## Trypanosoma cruzi Lysine--tRNA ligase (Tc00.1047053508971.30)

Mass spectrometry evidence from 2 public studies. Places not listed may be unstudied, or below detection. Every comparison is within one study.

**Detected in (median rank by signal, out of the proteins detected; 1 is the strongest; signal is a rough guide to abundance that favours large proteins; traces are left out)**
- epimastigotes [#260 of 7500 (1 study)]
- trypomastigotes [#340 of 3400 (1 study)]
- amastigotes [#430 of 4700 (1 study)]
- cultured cells [#1300 of 1900 (1 study)]